== Putative adenosylhomocysteinase 3 (Ahcyl2) in Mus musculus (entries 1 to 159 of 319) ==

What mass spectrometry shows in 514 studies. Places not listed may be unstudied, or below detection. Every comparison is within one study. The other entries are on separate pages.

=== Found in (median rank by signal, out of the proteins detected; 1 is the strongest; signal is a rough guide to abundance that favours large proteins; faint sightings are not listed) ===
- nucleus pulposus	no. 320 of 4300 (1 study)
- dentate gyrus	no. 350 of 4700 (1 study)
- intestinal epithelial cells	no. 460 of 7300 (1 study)
- gonadal white adipocytes	no. 490 of 7600 (1 study)
- distal colon	no. 450 of 6000 (1 study)
- cochlea	no. 220 of 1300 (1 study)
- dentate gyrus granule cell layer	no. 380 of 3700 (1 study)
- cecum	no. 410 of 4200 (1 study)
- circle of Willis	no. 420 of 4000 (1 study)
- hippocampal CA pyramidal cell layer	no. 420 of 3800 (1 study)
- intestine	no. 540 of 6000 (4 studies, 110 to 2100)
- proximal colon	no. 550 of 5900 (1 study)
- cultured hippocampal neurons	no. 480 of 4400 (1 study)
- alveolar type 2 cells	no. 470 of 3700 (1 study)
- brain endothelial cells	no. 500 of 3700 (4 studies, 360 to 1600)
- pancreas	no. 730 of 7400 (2 studies, 660 to 800)
- type II pneumocytes	no. 360 of 1600 (1 study)
- cerebellum	no. 540 of 3400 (11 studies, middle half 410 to 840)
- spermatocytes	no. 790 of 7000 (1 study)
- B16 cells	no. 800 of 5600 (1 study)
- large intestine	no. 910 of 7300 (1 study)
- gastric epithelial cells	no. 710 of 4400 (1 study)
- small intestine	no. 840 of 6000 (2 studies, 610 to 1100)
- spermatogonia	no. 960 of 7300 (1 study)
- reticulocytes	no. 510 of 2000 (1 study)
- colonic mucus	no. 460 of 1500 (1 study)
- oocytes	no. 710 of 3600 (4 studies, 600 to 1800)
- neural stem cells	no. 770 of 4000 (3 studies, 660 to 1100)
- subcutaneous adipose tissue	no. 960 of 6200 (2 studies, 700 to 1200)
- spinal cord	no. 700 of 3300 (6 studies, 220 to 1200)
- kidney	no. 830 of 4600 (27 studies, middle half 560 to 1100)
- brainstem	no. 890 of 5000 (2 studies, 690 to 1100)
- ileum	no. 780 of 3800 (2 studies, 730 to 830)
- visceral adipose tissue	no. 1000 of 6300 (2 studies, 580 to 1400)
- γδT17 cells	no. 1000 of 6100 (1 study)
- ventral tegmental area	no. 750 of 3200 (1 study)
- colon	no. 770 of 3400 (11 studies, middle half 600 to 1100)
- hypothalamus	no. 840 of 3900 (7 studies, 120 to 2500)
- somites	no. 1200 of 7800 (1 study)
- spleen T cells	no. 790 of 3300 (1 study)
- Paneth cells	no. 950 of 4600 (1 study)
- abscess interface (Mus musculus with Staphylococcus aureus)	no. 660 of 2200 (1 study)
- stomach	no. 1200 of 7700 (3 studies, 430 to 2400)
- CD4+ T cells	no. 1200 of 7100 (7 studies, 670 to 3000)
- LLC cells	no. 1100 of 5500 (1 study)
- corpus callosum	no. 1100 of 5100 (2 studies, 380 to 1700)
- thymus	no. 1300 of 7800 (3 studies, 1100 to 1800)
- olfactory bulb	no. 920 of 3600 (3 studies, 790 to 950)
- colon epithelial cells	no. 1200 of 5800 (4 studies, 300 to 3000)
- lens fiber cells	no. 740 of 2300 (1 study)
- pancreatic islets	no. 1200 of 5500 (5 studies, 610 to 2000)
- bone marrow inflammatory monocytes	no. 1300 of 6700 (1 study)
- Paneth cells (Mus musculus with Salmonella enterica)	no. 1100 of 4600 (1 study)
- Th2 cells	no. 1300 of 7200 (2 studies, 460 to 2200)
- naive CD8+ T cells	no. 1100 of 4700 (2 studies, 1000 to 1200)
- pancreatic cancer organoids	no. 1100 of 5100 (1 study)
- bone marrow-derived macrophages	no. 1100 of 4800 (10 studies, middle half 1000 to 1200)
- adipose tissue	no. 1300 of 6500 (1 study)
- brain	no. 1100 of 4400 (40 studies, middle half 920 to 1600)
- gonadal adipose tissue	no. 1300 of 6400 (1 study)
- colon (Mus musculus with Citrobacter rodentium)	no. 1200 of 4700 (1 study)
- subcutaneous white adipose tissue	no. 1300 of 5900 (2 studies, 1100 to 1500)
- peritoneal exudate cells	no. 1200 of 4700 (1 study)
- hippocampus	no. 1100 of 4200 (43 studies, middle half 770 to 1500)
- peritoneal macrophages	no. 1400 of 6800 (1 study)
- late 2-cell embryo	no. 1300 of 5200 (2 studies, 1100 to 1400)
- Hoxb8-derived macrophages	no. 1200 of 4300 (1 study)
- frontal cortex	no. 1300 of 5400 (2 studies, 1200 to 1500)
- kidney cortex	no. 760 of 1700 (2 studies, 530 to 980)
- BV-2 cells	no. 1600 of 7100 (2 studies, 1100 to 2000)
- late 1-cell embryo	no. 1400 of 5200 (2 studies, 1200 to 1500)
- activated B cells	no. 1600 of 7800 (2 studies, 1200 to 2100)
- peritoneal mast cells	no. 1300 of 4700 (1 study)
- bone marrow-derived dendritic cells	no. 1000 of 2900 (2 studies)
- cortical GFP-negative cells	no. 1200 of 3900 (2 studies)
- small cell lung cancer cells	no. 1500 of 5700 (1 study)
- kidney abscess (Mus musculus with Staphylococcus aureus)	no. 890 of 2100 (1 study)
- testis	no. 1600 of 6600 (6 studies, 700 to 2700)
- cerebral cortex	no. 1400 of 5000 (11 studies, middle half 840 to 1900)
- naive CD4+ T cells	no. 1200 of 3800 (3 studies, 780 to 1300)
- striatum	no. 1500 of 5700 (7 studies, 520 to 2900)
- GT1-7 cells	no. 1200 of 3700 (1 study)
- MII oocytes	no. 1400 of 5200 (2 studies, 1300 to 1600)
- cancer-associated fibroblasts	no. 1500 of 5500 (1 study)
- hippocampal neurons	no. 1800 of 8000 (1 study)
- gonadal white adipose tissue	no. 650 of 1000 (1 study)
- T cells	no. 1400 of 5100 (4 studies, 1100 to 3400)
- thalamus	no. 1500 of 5200 (2 studies, 950 to 2000)
- EpH4 cells	no. 900 of 1800 (1 study)
- bone marrow-derived dendritic cells (Mus musculus with Murine coronavirus)	no. 1100 of 2600 (1 study)
- colon enterocytes	no. 830 of 1500 (1 study)
- glomerulus	no. 1400 of 4200 (3 studies, 820 to 3200)
- jejunum	no. 1400 of 4500 (4 studies, 500 to 2300)
- bone marrow-derived macrophages (Mus musculus with Mycobacterium avium)	no. 1000 of 2100 (1 study)
- tenocytes	no. 1700 of 6200 (1 study)
- medial prefrontal cortex	no. 1100 of 2400 (1 study)
- epididymal white adipose tissue	no. 1500 of 4600 (4 studies, 390 to 1600)
- colon absorptive progenitor cells	no. 890 of 1600 (1 study)
- nucleus accumbens	no. 860 of 1500 (3 studies, 450 to 950)
- prostate	no. 1200 of 3100 (2 studies, 1200 to 1300)
- spinal cord macrophages	no. 2000 of 8400 (1 study)
- RAW264.7 cells (Mus musculus with Streptococcus suis)	no. 1200 of 2800 (1 study)
- tail tendon	no. 1100 of 2300 (1 study)
- marginal zone B cells	no. 1600 of 4900 (1 study)
- splenic marginal zone B cells	no. 1600 of 4900 (1 study)
- kidney tubules	no. 1800 of 6100 (2 studies, 1200 to 2400)
- Y1 cells	no. 1300 of 3400 (1 study)
- skin	no. 1200 of 2700 (3 studies, 940 to 2800)
- lung	no. 1700 of 5400 (18 studies, middle half 1100 to 2400)
- colon secretory progenitor cells	no. 780 of 1100 (1 study)
- activated CD4+ T cells	no. 1600 of 4600 (2 studies, 580 to 2600)
- glomerular endothelial cells	no. 1500 of 4000 (1 study)
- primary neurons	no. 2200 of 9200 (1 study)
- cytotoxic T cells	no. 1900 of 6600 (5 studies, 1700 to 3000)
- brown adipose tissue	no. 1600 of 4500 (6 studies, 450 to 2600)
- spleen B cells	no. 1800 of 5900 (2 studies, 1600 to 2000)
- cortex	no. 1500 of 4200 (3 studies, 1300 to 3800)
- CD8+ T cells	no. 1900 of 6600 (12 studies, middle half 1600 to 2400)
- medial forebrain bundle	no. 920 of 1500 (1 study)
- mesangial cells	no. 1400 of 3500 (1 study)
- skeletal muscle	no. 1700 of 4600 (3 studies, 1200 to 5800)
- mixed forebrain culture	no. 1400 of 3300 (1 study)
- round spermatids	no. 1900 of 6100 (2 studies, 950 to 2900)
- pancreatic epithelial cells	no. 1800 of 5400 (1 study)
- colon crypt stem cells	no. 1000 of 1600 (1 study)
- retina	no. 1700 of 4500 (9 studies, middle half 1600 to 2400)
- suprachiasmatic nucleus	no. 990 of 1500 (1 study)
- prefrontal cortex	no. 1900 of 5600 (4 studies, 1700 to 2300)
- N9 microglia	no. 2100 of 6300 (1 study)
- splenic red pulp macrophages	no. 2100 of 6400 (1 study)
- full-grown oocytes	no. 1600 of 3800 (2 studies, 1000 to 2200)
- cultured microglia	no. 2200 of 7000 (1 study)
- MutuDC cells	no. 2100 of 6400 (1 study)
- neural retina	no. 2100 of 6200 (2 studies, 2000 to 2200)
- sciatic nerve	no. 2000 of 5500 (6 studies, 1400 to 2800)
- dorsal root ganglion	no. 2400 of 7900 (3 studies, 2000 to 2900)
- RAW264.7 cells	no. 1900 of 5100 (2 studies, 870 to 3000)
- lung tumor	no. 2000 of 5500 (1 study)
- mini-oocytes	no. 2100 of 6000 (1 study)
- NIH-3T3 cells	no. 2200 of 6200 (2 studies, 1500 to 2800)
- lymph node T cells	no. 2300 of 7000 (1 study)
- iKras PDAC cells	no. 2000 of 5100 (1 study)
- cortico-hippocampal neurons	no. 1700 of 3800 (1 study)
- peripheral nerve	no. 1600 of 2900 (1 study)
- neuroblastoma tumor	no. 2600 of 8200 (2 studies, 1600 to 3600)
- kidney glomerulus	no. 2700 of 8800 (1 study)
- cerebrospinal fluid	no. 1300 of 1900 (1 study)
- cortical astrocytes	no. 2400 of 6500 (1 study)
- forebrain	no. 2000 of 4700 (2 studies, 1300 to 2800)
- bone marrow	no. 2600 of 7600 (2 studies, 2100 to 3200)
- paw skin	no. 2600 of 6900 (2 studies, 2200 to 2900)
- forepaw	no. 1800 of 3500 (1 study)
- Purkinje cells	no. 1600 of 2600 (1 study)
- astrocytes	no. 2500 of 6800 (2 studies, 1500 to 3600)
- pancreatic cancer cells	no. 2600 of 7100 (1 study)
- mIMCD3 cells	no. 2400 of 5400 (1 study)
- microglia	no. 2500 of 6000 (7 studies, 320 to 3400)
- lung adenocarcinoma cells	no. 2400 of 5500 (1 study)
- Th17 cells	no. 2500 of 6000 (1 study)